== Zc3h11a Uncharacterized protein, Rattus norvegicus ==

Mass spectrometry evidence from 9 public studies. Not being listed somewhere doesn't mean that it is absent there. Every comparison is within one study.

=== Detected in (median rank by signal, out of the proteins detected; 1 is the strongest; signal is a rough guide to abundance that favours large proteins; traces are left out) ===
  R28 cells: no. 680 of 4200 (1 study)
  heart primordium: no. 1200 of 7200 (1 study)
  INS-1 cells: no. 1100 of 5000 (1 study)
  thymus: no. 1100 of 3800 (1 study)
  primitive heart tube: no. 1700 of 7100 (1 study)
  RCS cells: no. 1800 of 3400 (1 study)
  neurointermediate lobe of pituitary: no. 2800 of 7800 (1 study)
  spermatids: no. 2500 of 4200 (1 study)
  spermatocytes: no. 2800 of 4300 (1 study)
  Sertoli cells: no. 2800 of 4400 (1 study)
  INS-1E cells: no. 4300 of 10000 (1 study)
  heart: no. 4100 of 6700 (1 study)

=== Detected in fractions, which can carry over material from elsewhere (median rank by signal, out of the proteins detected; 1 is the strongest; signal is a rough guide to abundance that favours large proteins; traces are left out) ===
  INS-1E cells, nucleus: no. 1300 of 9300 (1 study)

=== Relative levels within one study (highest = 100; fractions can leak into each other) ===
  fractions of INS-1E cells: nucleus 100, whole 12, membranes 10, cytoplasm 2

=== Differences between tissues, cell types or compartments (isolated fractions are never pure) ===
  cytoplasm vs total lysate — Rattus norvegicus INS-1E cells — 9.4× lower (n=3)
  membrane fraction vs total lysate — Rattus norvegicus INS-1E cells — 1.5× lower (n=3)
  nucleus vs total lysate — Rattus norvegicus INS-1E cells — 7.3× higher (n=3)